# Phf20l1 (PHD finger protein 20-like protein 1) in Mus musculus

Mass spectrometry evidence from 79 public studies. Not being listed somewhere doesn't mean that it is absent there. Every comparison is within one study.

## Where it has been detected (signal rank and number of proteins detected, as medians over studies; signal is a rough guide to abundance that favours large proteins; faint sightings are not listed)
- blood myeloid cells: rank 1000 of 6000 (1 study)
- pelvis: rank 1600 of 6100 (1 study)
- AML cells: rank 1600 of 5600 (1 study)
- kidney glomerulus: rank 2100 of 8800 (1 study)
- forearm bone: rank 1900 of 6400 (1 study)
- femur: rank 1900 of 6200 (1 study)
- forebrain excitatory neurons: rank 1800 of 4700 (1 study)
- calvaria: rank 1800 of 4600 (1 study)
- bEnd.3 cells: rank 2100 of 5600 (1 study)
- brain: rank 3100 of 8000 (6 studies, 690 to 6200)
- dentate gyrus granule cell layer: rank 2300 of 3700 (1 study)
- induced regulatory T cells: rank 2400 of 3800 (1 study)
- astrocytes: rank 3200 of 6200 (1 study)
- hepatoma cells: rank 3800 of 8600 (1 study)
- spleen: rank 3800 of 8500 (4 studies, 1000 to 5200)
- naive CD4+ T cells: rank 2800 of 4500 (1 study)
- cytotoxic T cells: rank 3400 of 6600 (1 study)
- cortical neurons (Mus musculus with West Nile virus): rank 2900 of 4800 (1 study)
- inhibitory forebrain neurons: rank 2600 of 3800 (1 study)
- T cells: rank 3600 of 6800 (2 studies, 3300 to 3900)
- B cells: rank 3800 of 7100 (2 studies, 3400 to 4300)
- cortical neurons: rank 3700 of 6000 (5 studies, 980 to 4400)
- cerebral cortex: rank 3800 of 6500 (2 studies, 3600 to 4000)
- spinal cord stem cell cultures: rank 3400 of 4900 (1 study)
- microglia: rank 4000 of 6700 (4 studies, 2700 to 4400)
- colon: rank 4800 of 9400 (2 studies, 3400 to 6200)
- primary neurons: rank 4800 of 9200 (1 study)
- cerebellum: rank 4300 of 6700 (4 studies, 3600 to 4500)
- retina: rank 4100 of 6100 (3 studies, 2000 to 4200)
- MutuDC cells: rank 4200 of 6400 (1 study)
- CD4+ T cells: rank 4600 of 7200 (4 studies, 3000 to 5100)
- B16-F10 cells: rank 4600 of 7400 (1 study)
- Th2 cells: rank 4600 of 7200 (1 study)
- bone marrow-derived macrophages: rank 4900 of 8000 (2 studies, 4400 to 5400)
- spinal cord macrophages: rank 5200 of 8400 (1 study)
- lung: rank 5700 of 9700 (1 study)
- brain endothelial cells: rank 4900 of 7200 (1 study)
- CD8+ T cells: rank 4900 of 7100 (3 studies, 4500 to 5200)
- embryonic fibroblasts: rank 5500 of 8300 (2 studies, 4900 to 6100)
- ovary: rank 5500 of 7900 (1 study)
- blood progenitor cells: rank 5600 of 8300 (1 study)
- glomeruli: rank 6400 of 9700 (1 study)

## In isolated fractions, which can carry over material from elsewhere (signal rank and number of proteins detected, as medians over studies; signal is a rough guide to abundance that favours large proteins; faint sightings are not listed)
- forebrain excitatory neurons, nucleus: rank 390 of 2100 (1 study)
- brain, pericentric heterochromatin: rank 800 of 2800 (1 study)
- C2C12 cells, nucleus: rank 1600 of 5800 (1 study)

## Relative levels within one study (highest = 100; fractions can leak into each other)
- fractions of neural stem cells: nucleus 100, whole 36, cytosol 7

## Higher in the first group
- primary B cells from mouse lymph nodes | activated vs naive | 1.7-fold (n=3)
- CD8 T cells sorted from lymph nodes of P14 TCR-transgenic mice after in vitro peptide stimulation | PD184352 (2 uM) vs no inhibitor, both GP33-stimulated for 24 h | 1.6-fold (n=3)
- EpCAM+ colonic epithelial cells sorted from distal colon of C57BL/6 mice | CRM12 C. rodentium-attached cells (6 dpi) vs uninfected | 1.3-fold (n=3)
- hippocampus of adult male C57BL/6N mice | pilocarpine-induced status epilepticus vs mock treatment, both 24 h after, diazepam given to both | 1.4-fold (n=4)
- liver of male C57BL/6 mice | CCl4 vs olive oil control | 1.6-fold (n=3)
- sorted male germ cells from mouse testis | zygotene vs leptotene spermatocytes | 2.4-fold (n=3)

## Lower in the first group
- primary B cells from mouse lymph nodes | MYCi361 vs untreated, both activated | 1.7-fold (n=3)
- B cells purified from lymph nodes of adult C57BL/6 mice | anti-CD40 + IL-4 (40 h) vs naive | 2.3-fold (n=3)
- B cells purified from lymph nodes of adult C57BL/6 mice | anti-IgM (40 h) vs naive | 2.2-fold (n=3)
- B cells purified from lymph nodes of adult C57BL/6 mice | anti-IgM + anti-CD40 (40 h) vs naive | 1.9-fold (n=3)
- B cells purified from lymph nodes of adult C57BL/6 mice | anti-IgM + anti-CD40 + IL-4 (40 h) vs naive | 2.8-fold (n=3)
- B cells purified from lymph nodes of adult C57BL/6 mice | anti-IgM + IL-4 (40 h) vs naive | 2.7-fold (n=3)
- membrane fraction of bone marrow cells from INR leukemic mice co-cultured with bone marrow endothelial cells | Compound 27 Elovl1 inhibitor (7 days) vs vehicle | 1.6-fold (n=3)
- CD8+ T cells from wild-type mice | CD3/CD28 stimulation for 48 h vs not stimulated, Foxk1 knockout | 1.6-fold (n=4)
- liver of male C57BL/6 mice | NPLC0393 vs no NPLC0393, both with CCl4 | 1.4-fold (n=3)
- cultured primary mouse mast cells | IL-4 and IL-33 vs untreated | 2-fold (n=4)

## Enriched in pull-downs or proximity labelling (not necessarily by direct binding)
- anti-HA pull-downs from mouse B3 pre-B cells | HA-IKZF1 wild-type pull-down vs control cells pull-down | quantified only in IKZF1 wild type (n=3)
- pull-downs with avidin beads from mouse liver lysate | RACK2 pull-down vs beads without RACK2, both with 10 uM KIKIC peptide | 2.2-fold (n=2)
- streptavidin pull-downs of biotinylated proteins from S-phase synchronized mouse NIH3T3 cells | POLE3-TurboID pull-down vs control | 6.4-fold (n=2)

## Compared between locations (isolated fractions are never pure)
- mouse neural stem cells | nucleus vs whole cell input | 2.8-fold higher (n=4)
- mouse neural stem cells | nucleus vs cytosol | 14-fold higher (n=4)

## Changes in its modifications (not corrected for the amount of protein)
- S368 phosphorylation (Q8CCJ9): mouse 3T3-L1 adipocytes differentiated in culture | insulin (100 nM, 10 min) vs no insulin, in control cells | 1.6-fold higher (n=6)
- S368 phosphorylation (Q8CCJ9): mouse 3T3-L1 adipocytes differentiated in culture | insulin (100 nM, 10 min) vs no insulin, in dexamethasone-treated cells | 1.5-fold higher (n=4)
- S368 phosphorylation (Q8CCJ9): mouse 3T3-L1 adipocytes differentiated in culture | chronic insulin vs untreated, both insulin-stimulated | 2.1-fold lower (n=4)
- S368 phosphorylation (Q8CCJ9): mouse 3T3-L1 adipocytes differentiated in culture | antimycin A vs untreated, both insulin-stimulated | 1.5-fold lower (n=4)
- S368 phosphorylation (Q8CCJ9): mouse Ba/F3 pro-B cells expressing JAK2 | EPO vs untreated, wild-type JAK2 | 1.6-fold higher (n=4)
- S368 phosphorylation (Q8CCJ9): mouse Ba/F3 pro-B cells expressing JAK2 | ruxolitinib and EPO vs EPO alone, wild-type JAK2 | 2.2-fold lower (n=4)